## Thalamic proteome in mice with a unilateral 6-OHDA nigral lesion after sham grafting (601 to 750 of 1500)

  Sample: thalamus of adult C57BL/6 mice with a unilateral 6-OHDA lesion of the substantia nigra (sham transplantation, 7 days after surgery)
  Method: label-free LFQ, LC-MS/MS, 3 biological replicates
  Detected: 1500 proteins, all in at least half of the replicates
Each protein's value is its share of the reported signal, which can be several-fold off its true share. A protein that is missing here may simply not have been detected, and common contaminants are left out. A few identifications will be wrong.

{"Gene": "Ptpa", "Accession": "P58389", "Description": "Serine/threonine-protein phosphatase 2A activator", "Abundance (%)": 0.017, "Seen in": "3/3"}
{"Gene": "Osbpl1a", "Accession": "Q91XL9", "Description": "Oxysterol-binding protein-related protein 1", "Abundance (%)": 0.017, "Seen in": "3/3"}
{"Gene": "Nipsnap2", "Accession": "O55126", "Description": "Protein NipSnap homolog 2", "Abundance (%)": 0.016, "Seen in": "3/3"}
{"Gene": "Pclo", "Accession": "Q9QYX7", "Description": "Protein piccolo", "Abundance (%)": 0.016, "Seen in": "3/3"}
{"Gene": "Tom1l2", "Accession": "Q5SRX1", "Description": "TOM1-like protein 2", "Abundance (%)": 0.016, "Seen in": "3/3"}
{"Gene": "Kif5b", "Accession": "Q61768", "Description": "Kinesin-1 heavy chain", "Abundance (%)": 0.016, "Seen in": "3/3"}
{"Gene": "Ppp2r2a", "Accession": "Q6P1F6", "Description": "Serine/threonine-protein phosphatase 2A 55 kDa regulatory subunit B alpha isoform", "Abundance (%)": 0.016, "Seen in": "3/3"}
{"Gene": "Pgp", "Accession": "Q8CHP8", "Description": "Glycerol-3-phosphate phosphatase", "Abundance (%)": 0.016, "Seen in": "3/3"}
{"Gene": "Negr1", "Accession": "Q80Z24", "Description": "Neuronal growth regulator 1", "Abundance (%)": 0.016, "Seen in": "3/3"}
{"Gene": "Dtd1", "Accession": "Q9DD18", "Description": "D-aminoacyl-tRNA deacylase 1", "Abundance (%)": 0.016, "Seen in": "3/3"}
{"Gene": "Hepacam", "Accession": "Q640R3", "Description": "Hepatic and glial cell adhesion molecule", "Abundance (%)": 0.016, "Seen in": "3/3"}
{"Gene": "Rpl3", "Accession": "P27659", "Description": "Large ribosomal subunit protein uL3", "Abundance (%)": 0.016, "Seen in": "3/3"}
{"Gene": "L1cam", "Accession": "P11627", "Description": "Neural cell adhesion molecule L1", "Abundance (%)": 0.016, "Seen in": "3/3"}
{"Gene": "Cacna2d1", "Accession": "O08532", "Description": "Voltage-dependent calcium channel subunit alpha-2/delta-1", "Abundance (%)": 0.016, "Seen in": "3/3"}
{"Gene": "Gpd1", "Accession": "P13707", "Description": "Glycerol-3-phosphate dehydrogenase [NAD(+)], cytoplasmic", "Abundance (%)": 0.016, "Seen in": "3/3"}
{"Gene": "Me1", "Accession": "P06801", "Description": "NADP-dependent malic enzyme", "Abundance (%)": 0.016, "Seen in": "3/3"}
{"Gene": "Ly6h", "Accession": "Q9WUC3", "Description": "Lymphocyte antigen 6H", "Abundance (%)": 0.016, "Seen in": "3/3"}
{"Gene": "Pdxp", "Accession": "P60487", "Description": "Chronophin", "Abundance (%)": 0.016, "Seen in": "3/3"}
{"Gene": "Fis1", "Accession": "Q9CQ92", "Description": "Mitochondrial fission 1 protein", "Abundance (%)": 0.015, "Seen in": "3/3"}
{"Gene": "Cds2", "Accession": "Q99L43", "Description": "Phosphatidate cytidylyltransferase 2", "Abundance (%)": 0.015, "Seen in": "3/3"}
{"Gene": "Endod1", "Accession": "Q8C522", "Description": "Endonuclease domain-containing 1 protein", "Abundance (%)": 0.015, "Seen in": "3/3"}
{"Gene": "Hadhb", "Accession": "Q99JY0", "Description": "Trifunctional enzyme subunit beta, mitochondrial", "Abundance (%)": 0.015, "Seen in": "3/3"}
{"Gene": "C1qbp", "Accession": "O35658", "Description": "Complement component 1 Q subcomponent-binding protein, mitochondrial", "Abundance (%)": 0.015, "Seen in": "3/3"}
{"Gene": "Gmfb", "Accession": "Q9CQI3", "Description": "Glia maturation factor beta", "Abundance (%)": 0.015, "Seen in": "3/3"}
{"Gene": "Mtpn", "Accession": "P62774", "Description": "Myotrophin", "Abundance (%)": 0.015, "Seen in": "3/3"}
{"Gene": "Hmgb1", "Accession": "P63158", "Description": "High mobility group protein B1", "Abundance (%)": 0.015, "Seen in": "3/3"}
{"Gene": "Hsd17b10", "Accession": "O08756", "Description": "3-hydroxyacyl-CoA dehydrogenase type-2", "Abundance (%)": 0.015, "Seen in": "3/3"}
{"Gene": "Pgd", "Accession": "Q9DCD0", "Description": "6-phosphogluconate dehydrogenase, decarboxylating", "Abundance (%)": 0.015, "Seen in": "3/3"}
{"Gene": "Gmpr", "Accession": "Q9DCZ1", "Description": "GMP reductase 1", "Abundance (%)": 0.015, "Seen in": "2/3"}
{"Gene": "Psma6", "Accession": "Q9QUM9", "Description": "Proteasome subunit alpha type-6", "Abundance (%)": 0.015, "Seen in": "3/3"}
{"Gene": "Epn1", "Accession": "Q80VP1", "Description": "Epsin-1", "Abundance (%)": 0.015, "Seen in": "3/3"}
{"Gene": "Pabpc1", "Accession": "P29341", "Description": "Polyadenylate-binding protein 1", "Abundance (%)": 0.015, "Seen in": "3/3"}
{"Gene": "Slc6a17", "Accession": "Q8BJI1", "Description": "Sodium-dependent neutral amino acid transporter SLC6A17", "Abundance (%)": 0.015, "Seen in": "3/3"}
{"Gene": "Naxe", "Accession": "Q8K4Z3", "Description": "NAD(P)H-hydrate epimerase", "Abundance (%)": 0.015, "Seen in": "3/3"}
{"Gene": "Timm9", "Accession": "Q9WV98", "Description": "Mitochondrial import inner membrane translocase subunit Tim9", "Abundance (%)": 0.015, "Seen in": "3/3"}
{"Gene": "Ndufb5", "Accession": "Q9CQH3", "Description": "NADH dehydrogenase [ubiquinone] 1 beta subcomplex subunit 5, mitochondrial", "Abundance (%)": 0.015, "Seen in": "3/3"}
{"Gene": "Slc8a1", "Accession": "P70414", "Description": "Sodium/calcium exchanger 1", "Abundance (%)": 0.015, "Seen in": "3/3"}
{"Gene": "Snap47", "Accession": "Q8R570", "Description": "Synaptosomal-associated protein 47", "Abundance (%)": 0.015, "Seen in": "3/3"}
{"Gene": "Flot2", "Accession": "Q60634", "Description": "Flotillin-2", "Abundance (%)": 0.015, "Seen in": "3/3"}
{"Gene": "Lancl1", "Accession": "O89112", "Description": "Glutathione S-transferase LANCL1", "Abundance (%)": 0.015, "Seen in": "3/3"}
{"Gene": "Cd82", "Accession": "P40237", "Description": "CD82 antigen", "Abundance (%)": 0.015, "Seen in": "3/3"}
{"Gene": "Rap1a", "Accession": "P62835", "Description": "Ras-related protein Rap-1A", "Abundance (%)": 0.015, "Seen in": "3/3"}
{"Gene": "Prnp", "Accession": "P04925", "Description": "Major prion protein", "Abundance (%)": 0.015, "Seen in": "3/3"}
{"Gene": "Slc32a1", "Accession": "O35633", "Description": "Vesicular inhibitory amino acid transporter", "Abundance (%)": 0.015, "Seen in": "3/3"}
{"Gene": "Psma5", "Accession": "Q9Z2U1", "Description": "Proteasome subunit alpha type-5", "Abundance (%)": 0.015, "Seen in": "3/3"}
{"Gene": "Myl6", "Accession": "Q60605", "Description": "Myosin light polypeptide 6", "Abundance (%)": 0.015, "Seen in": "3/3"}
{"Gene": "Slc1a4", "Accession": "O35874", "Description": "Neutral amino acid transporter A", "Abundance (%)": 0.015, "Seen in": "3/3"}
{"Gene": "Mpc2", "Accession": "Q9D023", "Description": "Mitochondrial pyruvate carrier 2", "Abundance (%)": 0.015, "Seen in": "3/3"}
{"Gene": "Gpd1l", "Accession": "Q3ULJ0", "Description": "Glycerol-3-phosphate dehydrogenase 1-like protein", "Abundance (%)": 0.014, "Seen in": "3/3"}
{"Gene": "Mtnd4", "Accession": "P03911", "Description": "NADH-ubiquinone oxidoreductase chain 4", "Abundance (%)": 0.014, "Seen in": "3/3"}
{"Gene": "Camk2g", "Accession": "Q923T9", "Description": "Calcium/calmodulin-dependent protein kinase type II subunit gamma", "Abundance (%)": 0.014, "Seen in": "3/3"}
{"Gene": "Rps3", "Accession": "P62908", "Description": "Small ribosomal subunit protein uS3", "Abundance (%)": 0.014, "Seen in": "3/3"}
{"Gene": "Actn4", "Accession": "P57780", "Description": "Alpha-actinin-4", "Abundance (%)": 0.014, "Seen in": "3/3"}
{"Gene": "Atp6v1f", "Accession": "Q9D1K2", "Description": "V-type proton ATPase subunit F", "Abundance (%)": 0.014, "Seen in": "3/3"}
{"Gene": "Prkaca", "Accession": "P05132", "Description": "cAMP-dependent protein kinase catalytic subunit alpha", "Abundance (%)": 0.014, "Seen in": "3/3"}
{"Gene": "Eif5a", "Accession": "P63242", "Description": "Eukaryotic translation initiation factor 5A-1", "Abundance (%)": 0.014, "Seen in": "3/3"}
{"Gene": "Pdhx", "Accession": "Q8BKZ9", "Description": "Pyruvate dehydrogenase protein X component, mitochondrial", "Abundance (%)": 0.014, "Seen in": "3/3"}
{"Gene": "Pcbp2", "Accession": "Q61990", "Description": "Poly(rC)-binding protein 2", "Abundance (%)": 0.014, "Seen in": "3/3"}
{"Gene": "Acyp1", "Accession": "P56376", "Description": "Acylphosphatase-1", "Abundance (%)": 0.014, "Seen in": "3/3"}
{"Gene": "Macf1", "Accession": "Q9QXZ0", "Description": "Microtubule-actin cross-linking factor 1, isoforms 1/2/3/4", "Abundance (%)": 0.014, "Seen in": "3/3"}
{"Gene": "Psma7/Psma8", "Accession": "Q9Z2U0", "Description": "Proteasome subunit alpha type-7", "Abundance (%)": 0.014, "Seen in": "3/3"}
{"Gene": "Pcyox1", "Accession": "Q9CQF9", "Description": "Prenylcysteine oxidase 1", "Abundance (%)": 0.014, "Seen in": "3/3"}
{"Gene": "Akr1b1", "Accession": "P45376", "Description": "Aldo-keto reductase family 1 member B1", "Abundance (%)": 0.014, "Seen in": "3/3"}
{"Gene": "Kif21a", "Accession": "Q9QXL2", "Description": "Kinesin-like protein KIF21A", "Abundance (%)": 0.014, "Seen in": "3/3"}
{"Gene": "Necap1", "Accession": "Q9CR95", "Description": "Adaptin ear-binding coat-associated protein 1", "Abundance (%)": 0.014, "Seen in": "3/3"}
{"Gene": "Blvra", "Accession": "Q9CY64", "Description": "Biliverdin reductase A", "Abundance (%)": 0.014, "Seen in": "3/3"}
{"Gene": "Acot13", "Accession": "Q9CQR4", "Description": "Acyl-coenzyme A thioesterase 13", "Abundance (%)": 0.014, "Seen in": "3/3"}
{"Gene": "Ivd", "Accession": "Q9JHI5", "Description": "Isovaleryl-CoA dehydrogenase, mitochondrial", "Abundance (%)": 0.014, "Seen in": "3/3"}
{"Gene": "Prkce", "Accession": "P16054", "Description": "Protein kinase C epsilon type", "Abundance (%)": 0.014, "Seen in": "3/3"}
{"Gene": "Ndufc2", "Accession": "Q9CQ54", "Description": "NADH dehydrogenase [ubiquinone] 1 subunit C2", "Abundance (%)": 0.013, "Seen in": "3/3"}
{"Gene": "Baiap2", "Accession": "Q8BKX1", "Description": "BAR/IMD domain-containing adapter protein 2", "Abundance (%)": 0.013, "Seen in": "3/3"}
{"Gene": "Ppp1r1b", "Accession": "Q60829", "Description": "Protein phosphatase 1 regulatory subunit 1B", "Abundance (%)": 0.013, "Seen in": "3/3"}
{"Gene": "Anp32a", "Accession": "O35381", "Description": "Acidic leucine-rich nuclear phosphoprotein 32 family member A", "Abundance (%)": 0.013, "Seen in": "3/3"}
{"Gene": "Fxyd6", "Accession": "Q9D164", "Description": "FXYD domain-containing ion transport regulator 6", "Abundance (%)": 0.013, "Seen in": "3/3"}
{"Gene": "Prkcd", "Accession": "P28867", "Description": "Protein kinase C delta type", "Abundance (%)": 0.013, "Seen in": "3/3"}
{"Gene": "Spr", "Accession": "Q64105", "Description": "Sepiapterin reductase", "Abundance (%)": 0.013, "Seen in": "3/3"}
{"Gene": "Ddx5", "Accession": "Q61656", "Description": "Probable ATP-dependent RNA helicase DDX5", "Abundance (%)": 0.013, "Seen in": "3/3"}
{"Gene": "Sfpq", "Accession": "Q8VIJ6", "Description": "Splicing factor, proline- and glutamine-rich", "Abundance (%)": 0.013, "Seen in": "3/3"}
{"Gene": "Gng12", "Accession": "Q9DAS9", "Description": "Guanine nucleotide-binding protein G(I)/G(S)/G(O) subunit gamma-12", "Abundance (%)": 0.013, "Seen in": "3/3"}
{"Gene": "Clta", "Accession": "O08585", "Description": "Clathrin light chain A", "Abundance (%)": 0.013, "Seen in": "2/3"}
{"Gene": "Coro2b", "Accession": "Q8BH44", "Description": "Coronin-2B", "Abundance (%)": 0.013, "Seen in": "3/3"}
{"Gene": "Shank1", "Accession": "D3YZU1", "Description": "SH3 and multiple ankyrin repeat domains protein 1", "Abundance (%)": 0.013, "Seen in": "3/3"}
{"Gene": "Rap1gap", "Accession": "A2ALS5", "Description": "Rap1 GTPase-activating protein 1", "Abundance (%)": 0.013, "Seen in": "3/3"}
{"Gene": "Pi4ka", "Accession": "E9Q3L2", "Description": "Phosphatidylinositol 4-kinase alpha", "Abundance (%)": 0.013, "Seen in": "3/3"}
{"Gene": "Vat1", "Accession": "Q62465", "Description": "Synaptic vesicle membrane protein VAT-1 homolog", "Abundance (%)": 0.013, "Seen in": "3/3"}
{"Gene": "Capn2", "Accession": "O08529", "Description": "Calpain-2 catalytic subunit", "Abundance (%)": 0.013, "Seen in": "3/3"}
{"Gene": "Vapa", "Accession": "Q9WV55", "Description": "Vesicle-associated membrane protein-associated protein A", "Abundance (%)": 0.013, "Seen in": "3/3"}
{"Gene": "Actr1a", "Accession": "P61164", "Description": "Alpha-centractin", "Abundance (%)": 0.013, "Seen in": "3/3"}
{"Gene": "Cmpk1", "Accession": "Q9DBP5", "Description": "UMP-CMP kinase", "Abundance (%)": 0.013, "Seen in": "3/3"}
{"Gene": "Mtnd1", "Accession": "P03888", "Description": "NADH-ubiquinone oxidoreductase chain 1", "Abundance (%)": 0.013, "Seen in": "3/3"}
{"Gene": "Gpx4", "Accession": "O70325", "Description": "Phospholipid hydroperoxide glutathione peroxidase GPX4", "Abundance (%)": 0.012, "Seen in": "3/3"}
{"Gene": "Gng7", "Accession": "Q61016", "Description": "Guanine nucleotide-binding protein G(I)/G(S)/G(O) subunit gamma-7", "Abundance (%)": 0.012, "Seen in": "3/3"}
{"Gene": "Ap3b2", "Accession": "Q9JME5", "Description": "AP-3 complex subunit beta-2", "Abundance (%)": 0.012, "Seen in": "3/3"}
{"Gene": "Rida", "Accession": "P52760", "Description": "2-iminobutanoate/2-iminopropanoate deaminase", "Abundance (%)": 0.012, "Seen in": "3/3"}
{"Gene": "Ola1", "Accession": "Q9CZ30", "Description": "Obg-like ATPase 1", "Abundance (%)": 0.012, "Seen in": "3/3"}
{"Gene": "Wars1", "Accession": "P32921", "Description": "Tryptophan--tRNA ligase, cytoplasmic", "Abundance (%)": 0.012, "Seen in": "3/3"}
{"Gene": "Cldn11", "Accession": "Q60771", "Description": "Claudin-11", "Abundance (%)": 0.012, "Seen in": "3/3"}
{"Gene": "Septin2", "Accession": "P42208", "Description": "Septin-2", "Abundance (%)": 0.012, "Seen in": "3/3"}
{"Gene": "Kcna2", "Accession": "P63141", "Description": "Potassium voltage-gated channel subfamily A member 2", "Abundance (%)": 0.012, "Seen in": "3/3"}
{"Gene": "Nudt3", "Accession": "Q9JI46", "Description": "Diphosphoinositol polyphosphate phosphohydrolase 1", "Abundance (%)": 0.012, "Seen in": "3/3"}
{"Gene": "Adam22", "Accession": "Q9R1V6", "Description": "Disintegrin and metalloproteinase domain-containing protein 22", "Abundance (%)": 0.012, "Seen in": "3/3"}
{"Gene": "Maoa", "Accession": "Q64133", "Description": "Amine oxidase [flavin-containing] A", "Abundance (%)": 0.012, "Seen in": "3/3"}
{"Gene": "Gdap1", "Accession": "O88741", "Description": "Ganglioside-induced differentiation-associated protein 1", "Abundance (%)": 0.012, "Seen in": "3/3"}
{"Gene": "Lgalsl", "Accession": "Q8VED9", "Description": "Galectin-related protein", "Abundance (%)": 0.012, "Seen in": "3/3"}
{"Gene": "Fus", "Accession": "P56959", "Description": "RNA-binding protein FUS", "Abundance (%)": 0.012, "Seen in": "3/3"}
{"Gene": "Mapre2", "Accession": "Q8R001", "Description": "Microtubule-associated protein RP/EB family member 2", "Abundance (%)": 0.012, "Seen in": "3/3"}
{"Gene": "Cops4", "Accession": "O88544", "Description": "COP9 signalosome complex subunit 4", "Abundance (%)": 0.012, "Seen in": "3/3"}
{"Gene": "Pals2", "Accession": "Q9JLB0", "Description": "Protein PALS2", "Abundance (%)": 0.012, "Seen in": "3/3"}
{"Gene": "Rps18", "Accession": "P62270", "Description": "Small ribosomal subunit protein uS13", "Abundance (%)": 0.012, "Seen in": "3/3"}
{"Gene": "Chchd6", "Accession": "Q91VN4", "Description": "MICOS complex subunit Mic25", "Abundance (%)": 0.012, "Seen in": "3/3"}
{"Gene": "Pde1b", "Accession": "Q01065", "Description": "Dual specificity calcium/calmodulin-dependent 3',5'-cyclic nucleotide phosphodiesterase 1B", "Abundance (%)": 0.012, "Seen in": "3/3"}
{"Gene": "Hibadh", "Accession": "Q99L13", "Description": "3-hydroxyisobutyrate dehydrogenase, mitochondrial", "Abundance (%)": 0.012, "Seen in": "3/3"}
{"Gene": "Lta4h", "Accession": "P24527", "Description": "Leukotriene A-4 hydrolase", "Abundance (%)": 0.012, "Seen in": "3/3"}
{"Gene": "Tollip", "Accession": "Q9QZ06", "Description": "Toll-interacting protein", "Abundance (%)": 0.012, "Seen in": "3/3"}
{"Gene": "Bsg", "Accession": "P18572", "Description": "Basigin", "Abundance (%)": 0.012, "Seen in": "3/3"}
{"Gene": "Naxd", "Accession": "Q9CZ42", "Description": "ATP-dependent (S)-NAD(P)H-hydrate dehydratase", "Abundance (%)": 0.012, "Seen in": "3/3"}
{"Gene": "Psma2", "Accession": "P49722", "Description": "Proteasome subunit alpha type-2", "Abundance (%)": 0.012, "Seen in": "3/3"}
{"Gene": "Tspan7", "Accession": "Q62283", "Description": "Tetraspanin-7", "Abundance (%)": 0.012, "Seen in": "3/3"}
{"Gene": "Scamp1", "Accession": "Q8K021", "Description": "Secretory carrier-associated membrane protein 1", "Abundance (%)": 0.012, "Seen in": "3/3"}
{"Gene": "Atp8a1", "Accession": "P70704", "Description": "Phospholipid-transporting ATPase IA", "Abundance (%)": 0.012, "Seen in": "3/3"}
{"Gene": "Idh1", "Accession": "O88844", "Description": "Isocitrate dehydrogenase [NADP] cytoplasmic", "Abundance (%)": 0.012, "Seen in": "3/3"}
{"Gene": "Rap2b", "Accession": "P61226", "Description": "Ras-related protein Rap-2b", "Abundance (%)": 0.012, "Seen in": "3/3"}
{"Gene": "Pdcd6ip", "Accession": "Q9WU78", "Description": "Programmed cell death 6-interacting protein", "Abundance (%)": 0.012, "Seen in": "3/3"}
{"Gene": "Dhx9", "Accession": "O70133", "Description": "ATP-dependent RNA helicase A", "Abundance (%)": 0.011, "Seen in": "3/3"}
{"Gene": "Pin1", "Accession": "Q9QUR7", "Description": "Peptidyl-prolyl cis-trans isomerase NIMA-interacting 1", "Abundance (%)": 0.011, "Seen in": "3/3"}
{"Gene": "Auh", "Accession": "Q9JLZ3", "Description": "Methylglutaconyl-CoA hydratase, mitochondrial", "Abundance (%)": 0.011, "Seen in": "3/3"}
{"Gene": "Vim", "Accession": "P20152", "Description": "Vimentin", "Abundance (%)": 0.011, "Seen in": "3/3"}
{"Gene": "Ndufa6", "Accession": "Q9CQZ5", "Description": "NADH dehydrogenase [ubiquinone] 1 alpha subcomplex subunit 6", "Abundance (%)": 0.011, "Seen in": "3/3"}
{"Gene": "Ndufa7", "Accession": "Q9Z1P6", "Description": "NADH dehydrogenase [ubiquinone] 1 alpha subcomplex subunit 7", "Abundance (%)": 0.011, "Seen in": "3/3"}
{"Gene": "Ncl", "Accession": "P09405", "Description": "Nucleolin", "Abundance (%)": 0.011, "Seen in": "3/3"}
{"Gene": "Nrxn3", "Accession": "Q6P9K9", "Description": "Neurexin-3", "Abundance (%)": 0.011, "Seen in": "3/3"}
{"Gene": "Cdh2", "Accession": "P15116", "Description": "Cadherin-2", "Abundance (%)": 0.011, "Seen in": "3/3"}
{"Gene": "Oat", "Accession": "P29758", "Description": "Ornithine aminotransferase, mitochondrial", "Abundance (%)": 0.011, "Seen in": "3/3"}
{"Gene": "Omg", "Accession": "Q63912", "Description": "Oligodendrocyte-myelin glycoprotein", "Abundance (%)": 0.011, "Seen in": "3/3"}
{"Gene": "Iars2", "Accession": "Q8BIJ6", "Description": "Isoleucine--tRNA ligase, mitochondrial", "Abundance (%)": 0.011, "Seen in": "3/3"}
{"Gene": "Tst", "Accession": "P52196", "Description": "Thiosulfate sulfurtransferase", "Abundance (%)": 0.011, "Seen in": "3/3"}
{"Gene": "Rps3a", "Accession": "P97351", "Description": "Small ribosomal subunit protein eS1", "Abundance (%)": 0.011, "Seen in": "3/3"}
{"Gene": "Arpc5l", "Accession": "Q9D898", "Description": "Actin-related protein 2/3 complex subunit 5-like protein", "Abundance (%)": 0.011, "Seen in": "3/3"}
{"Gene": "Grb2", "Accession": "Q60631", "Description": "Growth factor receptor-bound protein 2", "Abundance (%)": 0.011, "Seen in": "3/3"}
{"Gene": "Myh9", "Accession": "Q8VDD5", "Description": "Myosin-9", "Abundance (%)": 0.011, "Seen in": "3/3"}
{"Gene": "Ctif", "Accession": "Q6PEE2", "Description": "CBP80/20-dependent translation initiation factor", "Abundance (%)": 0.011, "Seen in": "3/3"}
{"Gene": "Rgs6", "Accession": "Q9Z2H2", "Description": "Regulator of G-protein signaling 6", "Abundance (%)": 0.011, "Seen in": "3/3"}
{"Gene": "Mpi", "Accession": "Q924M7", "Description": "Mannose-6-phosphate isomerase", "Abundance (%)": 0.011, "Seen in": "3/3"}
{"Gene": "Add3", "Accession": "Q9QYB5", "Description": "Gamma-adducin", "Abundance (%)": 0.011, "Seen in": "3/3"}
{"Gene": "Pip4k2b", "Accession": "Q80XI4", "Description": "Phosphatidylinositol 5-phosphate 4-kinase type-2 beta", "Abundance (%)": 0.011, "Seen in": "3/3"}
{"Gene": "Eif4a2", "Accession": "P10630", "Description": "Eukaryotic initiation factor 4A-II", "Abundance (%)": 0.011, "Seen in": "3/3"}
{"Gene": "Grhpr", "Accession": "Q91Z53", "Description": "Glyoxylate reductase/hydroxypyruvate reductase", "Abundance (%)": 0.011, "Seen in": "3/3"}
{"Gene": "Septin4", "Accession": "P28661", "Description": "Septin-4", "Abundance (%)": 0.011, "Seen in": "3/3"}
{"Gene": "Ubqln2", "Accession": "Q9QZM0", "Description": "Ubiquilin-2", "Abundance (%)": 0.011, "Seen in": "3/3"}
{"Gene": "Purb", "Accession": "O35295", "Description": "Transcriptional regulator protein Pur-beta", "Abundance (%)": 0.011, "Seen in": "3/3"}